## Rattus norvegicus Rab3d GTP-binding protein Rab-3D

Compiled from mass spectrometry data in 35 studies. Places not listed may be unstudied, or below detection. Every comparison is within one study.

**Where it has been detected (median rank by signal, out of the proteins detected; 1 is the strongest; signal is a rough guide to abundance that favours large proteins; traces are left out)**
bone marrow mesenchymal stromal cells | rank 170 of 7300 (1 study)
retina | rank 120 of 690 (1 study)
hippocampus | rank 350 of 5600 (5 studies, 250 to 4200)
spinal cord | rank 330 of 3900 (2 studies, 71 to 600)
medial amygdala | rank 510 of 4500 (1 study)
neocortex | rank 490 of 3300 (1 study)
submandibular gland | rank 620 of 4700 (1 study)
brain | rank 520 of 3300 (3 studies, 520 to 580)
INS-1E cells | rank 720 of 6300 (2 studies, 280 to 1200)
frontal cortex | rank 840 of 6700 (1 study)
urine | rank 530 of 1900 (1 study)
cultured neuronal cells | rank 1200 of 6300 (1 study)
INS-1 832/13 cells | rank 940 of 3200 (1 study)
blood | rank 780 of 1400 (1 study)
PC12 cells | rank 1200 of 2700 (2 studies, 980 to 1400)
INS-1 cells | rank 2100 of 5000 (1 study)
cerebral cortex | rank 2200 of 3900 (1 study)
left atrium | rank 3200 of 5600 (1 study)
primitive heart tube | rank 4200 of 7100 (1 study)
heart | rank 3800 of 5500 (2 studies, 3000 to 4500)
neurointermediate lobe of pituitary | rank 4500 of 7400 (2 studies, 3900 to 5100)
glomerulus | rank 4200 of 6200 (1 study)

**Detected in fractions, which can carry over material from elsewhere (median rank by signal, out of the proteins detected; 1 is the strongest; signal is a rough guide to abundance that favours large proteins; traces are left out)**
brain, synaptic vesicles | rank 46 of 3200 (1 study)
INS-1E cells, nucleus | rank 220 of 9300 (1 study)
INS-1E cells, membranes | rank 310 of 9300 (1 study)
frontal cortex, synaptosomes | rank 600 of 6700 (1 study)
INS-1E cells, cytoplasm | rank 2000 of 6800 (1 study)

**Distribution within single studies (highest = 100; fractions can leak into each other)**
fractions of INS-1E cells: nucleus 100, whole 40, membranes 32, cytoplasm 4

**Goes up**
doxorubicin vs saline [hearts of young Sprague-Dawley rats, males and females pooled]: 2.1-fold (n=6)
Tbx18 transduction vs GFP transduction [neonatal rat ventricular myocytes in culture]: 1.5-fold (n=5)

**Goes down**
1 day of differentiation vs undifferentiated myoblasts [membrane-enriched fraction of rat L6 myoblast cell line differentiated into myotubes]: 2.1-fold (n=3)
3 days of differentiation vs undifferentiated myoblasts [membrane-enriched fraction of rat L6 myoblast cell line differentiated into myotubes]: 3.1-fold (n=3)
7-day myotubes vs undifferentiated myoblasts [membrane-enriched fraction of rat L6 myoblast cell line differentiated into myotubes]: 5-fold (n=3)
spinal cord injury vs sham-operated control [T10 spinal cord tissue of adult female rats]: 3.2-fold (n=3)

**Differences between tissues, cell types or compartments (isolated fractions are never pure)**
brain vs liver [Rattus norvegicus]: quantified only in brain (n=3)
cytoplasm vs total lysate [Rattus norvegicus INS-1E cells]: 13-fold lower (n=3)
nucleus vs total lysate [Rattus norvegicus INS-1E cells]: 2.2-fold higher (n=3)
left atrium vs left ventricle [heart tissue of rats]: quantified only in left atrium (n=3)